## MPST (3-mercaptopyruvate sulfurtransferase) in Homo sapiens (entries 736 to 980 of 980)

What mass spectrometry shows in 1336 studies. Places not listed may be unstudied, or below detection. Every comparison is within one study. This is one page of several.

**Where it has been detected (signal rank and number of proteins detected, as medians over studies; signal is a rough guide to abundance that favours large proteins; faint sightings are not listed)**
* HFFF2 cells	#3400 of 6700 (1 study)
* SNU-C5 cells	#3800 of 8000 (1 study)
* PEO1 cells	#3400 of 6300 (1 study)
* MFM223 and MDA-MB-231 cells	#3600 of 6900 (1 study)
* Capan-2 cells	#3000 of 4900 (1 study)
* HSMM-C3 cells	#2800 of 4100 (1 study)
* intermediate monocytes	#2900 of 4100 (1 study)
* CD4+CCR6+ T cells	#3200 of 5000 (1 study)
* MD55A3 cells	#4000 of 7700 (1 study)
* MDA-MB-231-LM2 cells	#3400 of 5600 (1 study)
* HAP1 cells	#3900 of 7100 (9 studies, middle half 3500 to 4100)
* iPSC-derived cardioids	#3100 of 4600 (1 study)
* A375R cells	#3500 of 5600 (1 study)
* T2 cells	#3200 of 4700 (1 study)
* DKFZ-BT40 cells	#3600 of 5600 (1 study)
* fibroblasts (Homo sapiens with Murine respirovirus)	#4100 of 7300 (1 study)
* pleura	#3700 of 5500 (1 study)
* memory T cells	#3700 of 5500 (1 study)
* K029A cells	#4100 of 6600 (1 study)
* 2-cell embryo	#4000 of 6100 (1 study)
* renal proximal tubular epithelial cells	#4500 of 7500 (1 study)
* TIG-3 cells	#4300 of 6700 (1 study)
* renal proximal tubular epithelial cells (Homo sapiens with BK polyomavirus)	#4700 of 7500 (1 study)
* urothelial cells (Homo sapiens with BK polyomavirus)	#4700 of 7500 (1 study)
* D283 Med cells	#5300 of 9600 (1 study)
* fibroblasts (Homo sapiens with Human betaherpesvirus 5)	#4500 of 6900 (1 study)
* urothelial cells	#4800 of 7500 (1 study)
* RC-K8 cells	#5100 of 7800 (1 study)

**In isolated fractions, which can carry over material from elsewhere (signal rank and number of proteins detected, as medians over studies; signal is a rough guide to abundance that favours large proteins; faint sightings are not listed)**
* retina, lysis buffer extract	#190 of 4400 (1 study)
* liver, low-speed pellet	#180 of 3600 (1 study)
* blood, depleted of abundant proteins	#99 of 710 (1 study)
* liver, S9 fraction	#120 of 850 (1 study)
* liver, RIPA-soluble fraction	#210 of 2200 (1 study)
* breast adipose tissue, extracellular vesicles	#220 of 2300 (1 study)
* liver, mitochondria	#130 of 520 (1 study)
* hippocampus, lysis buffer extract	#440 of 4300 (1 study)
* MIHA cells, extracellular vesicles	#290 of 1800 (1 study)
* primary hepatocytes, culture medium	#210 of 870 (1 study)
* urine, extracellular vesicles	#320 of 1700 (6 studies, 130 to 590)
* SH-SY5Y cells, mitochondria	#430 of 3000 (1 study)
* seminal plasma, extracellular vesicles	#400 of 2200 (1 study)
* AC16 cells, extracellular vesicles	#380 of 2000 (1 study)
* HCT116 cells, mitochondria	#280 of 1000 (1 study)
* retina, RIPA buffer extract	#590 of 4600 (1 study)
* MDA-MB-231 cells, membranes	#580 of 4300 (1 study)
* liver, RIPA-insoluble fraction	#380 of 1600 (1 study)
* IMR-90 cells, soluble fraction	#840 of 7100 (1 study)
* U2OS cells, mitochondrial membranes	#600 of 3600 (1 study)
* U2OS cells, mitochondria	#470 of 2100 (1 study)
* kidney tubulointerstitium, extracellular matrix-enriched fraction	#410 of 1500 (1 study)
* liver, microsomes	#680 of 3800 (1 study)
* K562 cells, mitochondria soluble fraction	#520 of 2200 (1 study)
* HEK293F cells, cytoplasm	#870 of 5700 (1 study)
* naive pluripotent stem cells, chromatin	#870 of 5600 (1 study)
* amniotic fluid, extracellular vesicles	#750 of 4100 (2 studies, 740 to 760)
* MIA PaCa-2 cells, soluble fraction	#520 of 2000 (1 study)
* HEK293 cells, soluble fraction	#780 of 4300 (1 study)
* HEK293T cells, mitochondria	#650 of 2800 (3 studies, 540 to 760)
* HEK293 cells, mitochondria	#690 of 3100 (6 studies, 310 to 1700)
* HCT116 cells, cytoplasm	#700 of 3000 (2 studies, 660 to 740)
* MDA-MB-231 cells, cytosol	#840 of 4200 (1 study)
* HEK293T cells, extracellular vesicles	#620 of 2100 (1 study)
* angular gyrus, sarkosyl-insoluble fraction	#850 of 4000 (1 study)
* iPSC-derived cortical neurons, insoluble fraction	#790 of 3200 (1 study)
* HAP1 cells, mitochondria	#740 of 2700 (1 study)
* HEK293 cells, nucleoplasm	#960 of 4000 (1 study)
* neuroblastoma xenograft, plasma membrane	#900 of 3300 (1 study)
* umbilical vein endothelial cells, mitochondria	#850 of 2900 (1 study)
* kidney organoids, cellular fraction	#1000 of 4100 (1 study)
* Jurkat cells, extracellular vesicles	#980 of 3600 (1 study)
* iPSC-derived astrocytes, extracellular vesicles (Homo sapiens with JC polyomavirus)	#990 of 3600 (1 study)
* iPSC-derived astrocytes, extracellular vesicles	#1000 of 3600 (1 study)
* HEK293 cells, cytosol	#1000 of 3500 (1 study)
* U2OS cells, mitochondria-enriched membranes	#1100 of 3900 (1 study)
* fibroblasts, cytosol	#1400 of 6100 (1 study)
* fibroblasts, cytosol (Homo sapiens with Murine respirovirus)	#1400 of 5900 (1 study)
* hippocampus, RIPA buffer extract	#1200 of 4200 (1 study)
* PC-3 cells, membranes	#1300 of 4600 (1 study)
* glioblastoma cells, mitochondria-associated membranes	#1700 of 7500 (1 study)
* spinal cord, synaptoneurosomes	#1600 of 5500 (1 study)
* LAPC-4 cells, extracellular vesicles	#1700 of 5600 (1 study)
* IMR-90 cells, insoluble fraction	#2000 of 7300 (1 study)
* engineered vascular tissue, soluble extract	#2300 of 8100 (1 study)

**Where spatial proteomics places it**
* mitochondrion	Flp-In 293 cells, MRC-5 cells, fibroblasts, liver, HEK293 cells, SGBS adipocytes

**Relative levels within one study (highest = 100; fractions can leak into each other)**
* liver cancer cell lines 100, haematopoietic and lymphoid cancer cell lines 75, large intestine cancer cell lines 70, prostate cancer cell lines 63, down to pleura cancer cell lines 25
* SUM185PE cells 100, HCC2157 cells 87, MDA-MB-453 cells 66, BT-549 cells 57, down to MDA-MB-231 cells 46
* induced pluripotent stem cells 100, neural progenitor cells 87, cortical neurons 26
* hepatocytes 100, Kupffer cells 4, liver sinusoidal endothelial cells 3, hepatic stellate cells 2
* embryoid bodies 100, induced pluripotent stem cells 73, foreskin fibroblasts 57
* Caki-2 cells 100, ACHN cells 39, Caki-1 cells 29, A-498 cells 28, down to ECRF24 cells 13
* SET-2 cells 100, KG-1 cells 86, SKM-1 cells 81, HEL92.1.7 cells 80, down to Mono-Mac-6 cells 31
* G-361 cells 100, SH-4 cells 95, RPMI-7951 cells 50, SK-MEL-3 cells 48, down to A375 cells 41
* COR-L24 cells 100, SU.86.86 cells 40, KYSE-270 cells 27, TT cells 1
* HUVEC 100, iPSC-derived endothelial cells 91, induced pluripotent stem cells 47
* U2OS cells 100, RPE1 cells 78, HEK293T cells 54, HCT116 cells 40
* Hep3B cells 100, HepG2 cells 80, PLC/PRF/5 cells 65, Huh7 cells 63, down to HLE cells 15
* NCI-H2030 cells 100, NCI-H1975 cells 93, MCF7 cells 77, K562 cells 72, down to SK-MEL-2 cells 31
* HPAC cells 100, AsPC-1 cells 82, MIA PaCa-2 cells 47, SW1990 cells 37, down to Panc 10.05 cells 10
* Hep3B cells 100, HepG2 cells 80, PLC/PRF/5 cells 65, Huh7 cells 64, down to HLE cells 15
* NCI-H1437 cells culture medium 100, NCI-H1975 cells culture medium 80, NCI-H23 cells culture medium 22
* pancreatic stellate cells 100, PANC-1 and stellate cell co-culture 34, PANC-1 cells 22
* IGROV1 cells 100, KURAMOCHI cells 68, A2780 cells 63, JHOC-5 cells 53, down to NIH:OVCAR-3 cells 32
* fractions of neural stem cells: cytosol 100, whole 83, nucleus 24
* MOLM-16 cells 100, K562 cells 62, NOMO-1 cells 46
* MCF10A cells 100, BT-549 cells 67, MDA-MB-231 cells 49
* terminal ileum 100, proximal colon 52, distal colon 38
* fractions of HEK293T cells: whole 100, microsomes 78, REEP5-positive ER membrane vesicles 51
* fractions of HEK293T cells: whole 100, microsomes 56, SEC61b-positive ER membrane vesicles 52
* fractions of MDA-MB-231 cells: motile vesicles 100, blebbisomes 53, small extracellular vesicles 39, large extracellular vesicles 8

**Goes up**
* human 22Rv1 prostate cancer cells vs human RWPE-1 benign prostate epithelial cells | 22Rv1 prostate cancer cells vs benign RWPE-1 cells, both in MEM | 1.8× (n=3)
* human A375 melanoma cells | gemcitabine (20 nM, 24 h) vs untreated | 1.6× (n=3)
* human ASC/TERT1 adipose-derived mesenchymal stem cells carrying an empty vector | osteogenic induction for 14 days vs growth medium (day 0), mock control cells | 1.6× (n=3)
* human ASC/TERT1 adipose-derived mesenchymal stem cells carrying a control shRNA vector | osteogenic induction for 14 days vs growth medium (day 0), control shRNA cells | 1.8× (n=3)
* brain tissue from human donors | c9+FTLD-TDP vs healthy control | 1.6× (n=10)
* cerebrospinal fluid from human donors | 0.1% blood spike-in vs no blood | 18× (n=4)
* cerebrospinal fluid from human donors | 1% blood spike-in vs no blood | 87× (n=4)
* 10-week cortical organoids differentiated from human induced pluripotent stem cells vs human induced pluripotent stem cells (UCLiOO017-A-1 line) | cortical organoids (BrainPhys medium) vs undifferentiated iPSCs | 1.6× (n=3)
* cultured human cells | STM METTL3 inhibitor vs DMSO | 1.5× (n=4)
* adipocytes differentiated in culture from stromal vascular fraction cells of human subcutaneous adipose tissue | rosiglitazone vs solvent control | 3.4× (n=7)
* microdissected parenchymal regions of pancreas from pancreatic ductal adenocarcinoma patients | neoplastic parenchyma vs histologically healthy acinar parenchyma | 1.8× (n=9)
* human H1688 small cell lung cancer cells stably expressing ZsGreen | ADAM12S overexpression vs ZsGreen control | 1.7× (n=3)
* human HEK293 wild-type cells | hypoxia (1% O2, 1 week) vs normoxia (21% O2) | 1.6× (n=3)
* CD34-positive hematopoietic stem cells from mobilized peripheral blood of healthy donors, expanded in vitro | 14 days on 2D polystyrene vs day 0 | 1.6× (n=4)
* CD34-positive hematopoietic stem cells from mobilized peripheral blood of healthy donors, expanded in vitro | 14 days on 3D PDMS scaffolds vs day 0 | 1.7× (n=4)
* human induced pluripotent stem cells undergoing hepatogenic differentiation | day 12 of hepatogenic differentiation vs day 0 undifferentiated | 2.4× (n=4)
* human induced pluripotent stem cells undergoing hepatogenic differentiation | day 12 of HC3X differentiation vs day 0 undifferentiated | 3.8× (n=4)
* human induced pluripotent stem cells undergoing hepatogenic differentiation | day 20 of HC3X differentiation vs day 0 undifferentiated | 4.3× (n=4)
* human hTERT RPE-1 retinal pigment epithelial cells | ionizing radiation-induced senescence vs proliferating cells | 1.5× (n=4)
* induced hepatocytes differentiated from human iPSCs in culture vs human induced pluripotent stem cells | induced hepatocytes vs iPSCs, both control | 1.6× (n=5)
* H9 human embryonic stem cells differentiating into induced neurons by NGN2 induction | day 10 vs day 0 of neuronal differentiation | 1.3× (n=2)
* H9 human embryonic stem cells differentiating into induced neurons by NGN2 induction | day 12 vs day 0 of neuronal differentiation | 1.3× (n=2)
* day-12 induced neurons derived from human H9 embryonic stem cells | ATG12 knockout vs wild type | 1.3× (n=3)
* human induced pluripotent stem cells 201B7 vs human dermal fibroblasts HDF1388 in culture | iPSC 201B7 vs parental dermal fibroblasts | quantified only in iPSC (n=3)
* decellularized extracellular matrix deposited by iPSC-derived cardiac fibroblasts | pro-fibrotic conditions (no bFGF, higher seeding density) vs control (bFGF) | 2.8× (n=3)
* human iPSC-derived endothelial cells vs human induced pluripotent stem cells | iPSC-derived endothelial cells (day 21) vs undifferentiated iPSCs | 2× (n=3)
* human induced pluripotent stem cells differentiated into keratinocytes in culture | day 17 of differentiation vs day 0 | 1.6× (n=5)
* human KOLF2.1J iPSCs differentiated into neurons in culture | day 14 of neuronal differentiation vs undifferentiated iPSCs | 1.6× (n=5)
* human NGN3-inducible iPSC-derived neurons (NGN3m line) differentiated in culture | day 3 vs day 0 of doxycycline-induced NGN3 differentiation | 1.8× (n=3)
* human NGN3-inducible iPSC-derived neurons (NGN3m line) differentiated in culture | day 5 vs day 0 of doxycycline-induced NGN3 differentiation | 2.4× (n=3)
* human Ff-I01 iPSCs differentiated into hepatocyte-like cells in 2D culture | day 13 of differentiation vs day 0 iPSCs | 1.9× (n=3)
* human Ff-I01 iPSCs differentiated into hepatocyte-like cells in 2D culture | day 17 of differentiation vs day 0 iPSCs | 5× (n=2)
* human Ff-I01 iPSCs differentiated into hepatocyte-like cells in 2D culture | day 21 of differentiation vs day 0 iPSCs | 4.7× (n=3)
* human jejunal enteroids derived from adult stem cells | basal-out suspension culture vs Matrigel culture, both in differentiation medium for 6 days | 1.7× (n=4)
* human jejunal enteroids derived from adult stem cells | apical-out suspension culture vs Matrigel culture, both in differentiation medium for 6 days | 2.1× (n=4)
* fresh-frozen tumour tissue from patients with liver or bile duct cancers | hepatocellular carcinoma vs intrahepatic cholangiocarcinoma on normal liver | 5.2× (n=6)
* human LNCaP prostate cancer cells vs human RWPE-1 benign prostate epithelial cells | LNCaP prostate cancer cells vs benign RWPE-1 cells, both in MEM | 2.2× (n=3)
* human MDA-MB-231 breast cancer cells | palbociclib (7 days) vs DMSO, in serum-containing medium | 1.5× (n=2)
* human MDA-MB-231 breast cancer cells | palbociclib (7 days) vs DMSO, serum-free medium for the last 24 h | 1.7× (n=3)
* serum-free culture medium of human MDA-MB-231 breast cancer cells | palbociclib (7 days) vs DMSO | 1.4× (n=3)
* human PANC-1 pancreatic cancer cells | RMC-7977 (168 h) vs DMSO | 1.8× (n=3)
* pancreatic cells differentiated in vitro from human embryonic stem cell line HUES8 | day 59 duct-like organoids vs day 13 pancreatic progenitors | 1.5× (n=3)
* human PaTu-8902 pancreatic cancer cells | 500 nM brequinar (7 days) vs DMSO | 1.5× (n=3)
* human PaTu-8902 pancreatic cancer cells | 5 uM brequinar (7 days) vs DMSO | 1.5× (n=3)
* human pluripotent stem cells differentiating into cerebral organoids | 4 days vs 0 min of differentiation | 1.4× (n=4)
* human SW620 colorectal adenocarcinoma cells vs human SW480 colorectal adenocarcinoma cells | SW620 vs SW480 cells | 1.6× (n=3)
* post-mortem middle temporal lobe grey matter from human donors | early-onset Alzheimer's disease vs age-matched cognitively unimpaired younger controls | 1.7× (n=11)
* chromatin fraction of human U2OS ARH3 knockout cells | olaparib vs DMSO, both ARH3 knockout with 90 min H2O2 | 1.6× (n=4)
* tissue-engineered human veins | reconditioning with whole blood vs decellularized | 3.8× (n=15)

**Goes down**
* human A375 melanoma cells | auranofin vs untreated control | 2× (n=3)
* human A549 lung carcinoma cells | PRDX6 knockdown vs control siRNA | 2.3× (n=3)
* human A549 lung carcinoma cells | PRDX6 knockdown vs control siRNA, both with 4 Gy ionizing radiation | 2.2× (n=3)
* adrenal gland tissue from children | adrenocortical tumour vs normal adrenal tissue | 1.6× (n=32)
* extracellular vesicles isolated from human amniotic fluid | term vs second trimester gestation | 2.2× (n=6)
* ascending colon biopsies from pediatric patients | Crohn's disease affected area vs control | 2.3× (n=32)
* ascending colon biopsies from pediatric patients | ulcerative colitis affected area vs control | 2× (n=30)
* primary B cells isolated from human peripheral blood and cultured | EBV infection (2 days) vs uninfected | 1.4× (n=3)
* extracellular vesicles released by primary human brain microvascular endothelial cells grown in culture | 50 µM morphine (24 h) vs untreated | 1.6× (n=3)
* cortical neurons differentiated from human induced pluripotent stem cells vs neural progenitor cells differentiated from human induced pluripotent stem cells | neurons vs neural progenitor cells | 2.8× (n=6)
* human neocortex-derived neuroepithelial stem cell cultures | 30 days of differentiation vs undifferentiated stem cells | 2× (n=3)
* human neocortex-derived neuroepithelial stem cell cultures | 60 days of differentiation vs undifferentiated stem cells | 2.2× (n=3)
* human neocortex-derived neuroepithelial stem cell cultures | 90 days of differentiation vs undifferentiated stem cells | 1.5× (n=3)
* laser-microdissected epithelial cells from human fallopian tube lesions and high-grade serous carcinoma | STIL vs FOXJ1-negative epithelium | 1.6× (n=8)
* human HEK293 cells | COX6B1 knockout vs wild type | 1.8× (n=3)
* human HEK293 cells | ATP5F1B knockout vs wild type | 1.8× (n=3)
* human HFFF-TERT fibroblasts | MG132 (from 2 h after infection) vs no MG132, in vaccinia virus infection at 12 h | 1.3× (n=3)
* human HT-1080 cells | PSTK knockout vs wild type | 3.4× (n=5)
* human HT-1080 cells | PSTK knockout vs wild type, both treated with BSO | 2.8× (n=5)
* ileal biopsies from patients with Crohn's disease | ulcer edge vs paired non-involved tissue | 1.6× (n=8)
* infrarenal abdominal aorta tissue from human adults | aneurysm tissue without thrombus vs control aorta | 1.8× (n=5)
* laser-microdissected inner epidermis (excluding stratum corneum) of human skin biopsies | lesional vs non-lesional skin of psoriasis patients | 1.5× (n=8)
* laser-microdissected inner epidermis (excluding stratum corneum) of human skin biopsies | lesional psoriasis skin vs healthy control skin | 1.6× (n=8)
* intestinal biopsies (ileum or colon) from newly diagnosed, treatment-naive patients and healthy controls | Crohn's disease vs healthy control | 2.3× (n=67)
* human K029A melanoma cells | chronic BRAF-inhibitor resistant vs parental, both DMSO-treated | 2× (n=3)
* adjacent non-tumour kidney tissue from patients with chromophobe renal cell carcinoma | chromophobe renal cell carcinoma tumour vs adjacent healthy kidney tissue | 3.1× (n=10)
* liver tissue from patients with hepatocellular carcinoma | hepatocellular carcinoma tumor vs adjacent non-tumor tissue | 1.9× (n=124)
* formalin-fixed paraffin-embedded liver tissue from patients with hepatocellular carcinoma | lymphocyte-rich hepatocellular carcinoma vs adjacent normal tissue | 2× (n=13)
* RIPA-soluble protein fraction of human liver tissue | severe alcohol-related hepatitis vs healthy liver | 2.3× (n=11)
* RIPA-soluble protein fraction of human liver tissue | severe alcohol-related hepatitis vs alcohol-related cirrhosis | 1.5× (n=12)
* RIPA-insoluble protein fraction of human liver tissue | severe alcohol-related hepatitis vs healthy liver | 3× (n=11)
* RIPA-insoluble protein fraction of human liver tissue | severe alcohol-related hepatitis vs alcohol-related cirrhosis | 1.9× (n=11)
* lung tissue of non-small cell lung cancer patients | lung tumor vs normal tumor-adjacent tissue | 1.5× (n=25)
* airway cells laser-microdissected from human lung tissue sections | fibrotic honeycomb airways vs non-fibrotic control airways | 1.5× (n=6)
* human MCF-7 breast cancer cells FACS-sorted from 3D spheroids | co-culture with neural progenitor cells vs spheroids alone | 1.5× (n=4)
* human MDA-MB-231 breast cancer cells vs human MCF-10A breast epithelial cells | MDA-MB-231 triple-negative breast cancer cells vs non-tumorigenic MCF-10A cells | 2× (n=9)
* human MDA-MB-231 triple-negative breast cancer cells | radioresistant vs parental (radiosensitive) | 2.2× (n=3)
* formalin-fixed paraffin-embedded pancreas tissue from people | acinar cell carcinoma vs normal | 1.6× (n=9)
* formalin-fixed paraffin-embedded pancreas tissue from people | pancreatoblastoma vs normal | 1.5× (n=9)
* formalin-fixed paraffin-embedded pancreas tissue from people | pancreatic ductal adenocarcinoma vs normal | 1.6× (n=9)
* human ReNcell neural stem cells differentiated into neurons | day 18 vs day 0 of neuronal induction, 2D culture | 1.3× (n=2)
* human ReNcell neural stem cells differentiated into neurons | day 18 vs day 0 of neuronal induction, 3D culture | 1.5× (n=2)
* human induced pluripotent stem cell-derived retinal pigment epithelium monolayers | 48 h after enzymatic dissociation vs undissociated monolayer | 1.4× (n=3)
* in vitro differentiated human SGBS adipocytes | 10 µM TBBPA vs DMSO (8 days) | 1.7× (n=4)
* human SH-SY5Y neuroblastoma cells | retinoic acid (7 days) vs vehicle | 1.8× (n=3)
* human SH-SY5Y neuroblastoma cells | differentiated vs undifferentiated, wild type | 1.6× (n=3)
* human SH-SY5Y neuroblastoma cells | retinoic acid in 10% FBS for 6 days vs undifferentiated | 1.5× (n=3)
* human SH-SY5Y neuroblastoma cells | retinoic acid in 3% FBS for 6 days vs undifferentiated | 1.9× (n=3)
* human SKOV3-IP1 ovarian cancer cells | 500 nM decitabine vs untreated | 1.7× (n=3)
* formalin-fixed paraffin-embedded testis biopsies from men with azoospermia | Sertoli cell only syndrome vs obstructive azoospermia with normal spermatogenesis | 2.3× (n=9)
* culture supernatant of human THP-1 cells | TNF plus cycloheximide (24 h) vs before treatment | 2.1× (n=4)
* PMA-differentiated human THP-1 macrophages vs human THP-1 cells | PMA-differentiated M0 macrophages vs undifferentiated THP-1 monocytes | 1.6× (n=3)
* urine of human adults | Crohn's disease vs healthy controls | 1.9× (n=50)

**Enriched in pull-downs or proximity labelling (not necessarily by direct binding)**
* streptavidin pull-downs of mitochondrial fractions from human cultured cells expressing TurboID (BF) fusions | NDUFA9 pull-down vs mitochondrial-targeted control, empty vector, DMSO | 2× (n=3)
* streptavidin pull-downs of probe-labelled HEK293 cell lysate | alkyne probe ABP865 pull-down vs DMSO | quantified only in Probe ABP865 (n=3)
* antibody-guided proximity-labeling pull-downs from human HEK293T cells | anti-SSBP1 antibody vs control IgG | 8.3× (n=3)
* antibody-guided proximity-labeling pull-downs from human HEK293T cells | anti-TOMM20 antibody vs control IgG | 6.3× (n=3)

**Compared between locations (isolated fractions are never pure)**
* Homo sapiens | primary adipocytes vs stromal vascular fraction | 1.5× higher (n=7)
* extracellular vesicles isolated by density gradient from postmortem brain tissue of individuals with Alzheimer's disease | density fraction 4 (endo-lysosomal-enriched EVs) vs fraction 1 (plasma membrane-enriched EVs) | 2.2× lower (n=8)
* extracellular vesicles isolated by density gradient from postmortem brain tissue of individuals with Alzheimer's disease | density fraction 8 vs fraction 1 | 2.7× lower (n=5)
* cortical brain tissue of healthy adult humans | isolated cerebral vessels vs bulk cortical tissue | 2.8× lower (n=4)
* conditioned medium of human DiFi colorectal cancer cells | supermeres vs extracellular vesicle pellet, 2D culture | quantified only in EV pellet 2D (n=3)
* conditioned medium of human DiFi colorectal cancer cells | exomeres vs extracellular vesicle pellet, 3D culture | 7.1× lower (n=3)
* conditioned medium of human DiFi colorectal cancer cells | supermeres vs extracellular vesicle pellet, 3D culture | 4.4× lower (n=3)
* Homo sapiens | embryonic stem cells vs foreskin fibroblasts | 3.3× higher (n=3)
* laser-microdissected epithelial cells from human fallopian tube lesions and high-grade serous carcinoma | FOXJ1-positive vs FOXJ1-negative epithelium | 1.8× lower (n=25)
* laser-capture microdissected formalin-fixed lung tissue from humans | fibroblastic foci vs IPF alveoli | 3.4× lower (n=12)
* Homo sapiens | foreskin fibroblasts vs H9 embryonic stem cells | 1.4× lower (n=3)
* Homo sapiens plasma membrane | HBMEC/ciB vs hCMEC/D3 plasma membrane | 2.3× lower (n=3)
* Homo sapiens | immortalized HCMEC/D3 cells vs primary HBMVEC | 1.5× lower (n=3)
* Homo sapiens HEK293F cells | nuclear fraction vs cytoplasmic fraction | 18× lower (n=4)
* human HEK293T cells expressing cleavable epitope-tagged REEP5 | microsomes vs cell lysate | 1.3× lower (n=3)
* human HEK293T cells expressing cleavable epitope-tagged SEC61b | microsomes vs cell lysate | 1.8× lower (n=3)
* Homo sapiens | hepatic stellate cells vs hepatocytes | 51× lower (n=3)
* Homo sapiens | HepG2 cells vs PH5CH hepatocytes | 4.4× higher (n=3)
* Homo sapiens | Huh-7 Lunet hepatoma cells vs HEK293 cells | 1.6× higher (n=4)
* Homo sapiens | HUVECs vs iPSCs | 2.1× higher (n=3)
* Homo sapiens | KURAMOCHI vs NIHOVCAR3 cells | 2.1× higher (n=6)
* Homo sapiens | liver sinusoidal endothelial cells vs hepatocytes | 39× lower (n=3)
* extracellular vesicles from human MDA-MB-231 breast cancer cells | MoVes vs small EVs | 2.6× higher (n=3)
* human neural stem cells | nucleus vs whole cell input | 3× lower (n=4)
* human neural stem cells | nucleus vs cytosol | 3.8× lower (n=4)
* Homo sapiens | islets vs exocrine tissue, non-pregnant | 2.7× lower (n=6)
* Homo sapiens | PC3 vs 22RV1 cells, both vehicle controls in full medium | 2× lower (n=2)
* Homo sapiens | red blood cells vs dermal interstitial fluid | 6.4× higher (n=5)
* Homo sapiens | whole adipose tissue vs stromal vascular fraction | 2× higher (n=7)
* laser-microdissected formalin-fixed post-mortem human brain tissue | white matter vs cortex in control brain | 4.5× higher (n=3)